**PI 34:0**

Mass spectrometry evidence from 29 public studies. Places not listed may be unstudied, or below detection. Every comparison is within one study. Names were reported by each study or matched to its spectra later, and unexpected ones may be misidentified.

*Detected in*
• blood plasma (Homo sapiens): 4 studies
• blood plasma (Mus musculus): 4 studies
• cerebral cortex (Mus musculus): 3 studies
• kidney (Mus musculus): 2 studies
• skeletal muscle (Mus musculus): 2 studies
• testis (Mus musculus): 2 studies
• white adipose tissue (Mus musculus): 2 studies
• basal ganglia (Mus musculus): 2 studies
• cerebellum (Mus musculus): 2 studies
• hippocampus (Mus musculus): 2 studies
• hypothalamus (Mus musculus): 2 studies
• medulla (Mus musculus): 2 studies
• midbrain (Mus musculus): 2 studies
• olfactory bulb (Mus musculus): 2 studies
• pons (Mus musculus): 2 studies
• thalamus (Mus musculus): 2 studies
• BT-549 cells (Homo sapiens): 1 study
• hepatocytes (Homo sapiens): 1 study
• brain organoids (Homo sapiens): 1 study
• A549-ACE2 cells (Homo sapiens): 1 study
• MIA PaCa-2 cells (Homo sapiens): 1 study
• HT-1080 cells (Homo sapiens): 1 study
• adrenal gland (Mus musculus): 1 study
• brain (Mus musculus): 1 study
• brown adipose tissue (Mus musculus): 1 study
• ear skin (Mus musculus): 1 study
• eye (Mus musculus): 1 study
• small intestine (Mus musculus): 1 study
• heart (Mus musculus): 1 study
• blood serum (Mus musculus): 1 study
• lung (Mus musculus): 1 study
• pancreas (Mus musculus): 1 study
• spleen (Mus musculus): 1 study
• stomach (Mus musculus): 1 study
• entorhinal cortex (Mus musculus): 1 study
• primary visual cortex (Mus musculus): 1 study
• Neuro2A cells (Mus musculus): 1 study
• heart ventricle (Mus musculus): 1 study
• embryonic cerebral cortex (Mus musculus): 1 study
• embryonic brain hemisphere (Mus musculus): 1 study
• feces (Mus musculus): 1 study
• CD4+ T cells (Mus musculus): 1 study

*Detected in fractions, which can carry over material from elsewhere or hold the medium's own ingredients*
• corpus luteum, lipid droplets (Bos taurus): 1 study
• skeletal muscle, mitochondria (Homo sapiens): 1 study
• skeletal muscle, mitochondria (Mus musculus): 1 study
• kidney cortex, mitochondria (Rattus norvegicus): 1 study

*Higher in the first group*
• blood plasma of healthy adult volunteers | vegan diet vs omnivore diet, day 5 | 1.8-fold (n=9)
• serum of adult male C57BL/6 mice | deoxycholic acid in drinking water vs plain water, both on chow diet | 1.6-fold (n=11)
• hearts (ventricles) of adult male FVB/N mice | swim training (4 weeks) vs non-swimming | 1.6-fold (n=6)

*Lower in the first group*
• blood plasma of adult male FVB/NJ mice | streptozotocin-induced diabetes (16 weeks) vs non-diabetic vehicle | 1.6-fold (n=6)
• serum of adult male C57BL/6 mice | high-fat diet vs chow diet, both with plain water | 1.6-fold (n=11)
• brown adipose tissue of 8-10 week old male C57BL/6J mice | Fads2 knockout vs wild type | 4.7-fold (n=3)
• eye of 8-10 week old male C57BL/6J mice | Fads2 knockout vs wild type | 2.4-fold (n=3)
• feces of female C57BL/6J mice bearing subcutaneous tumors | high-cellulose purified diet with 8% inulin vs low-fiber purified diet, both with anti-PD-1 | 2-fold (n=6)
• skeletal muscle of 8-10 week old male C57BL/6J mice | Fads2 knockout vs wild type | 1.7-fold (n=3)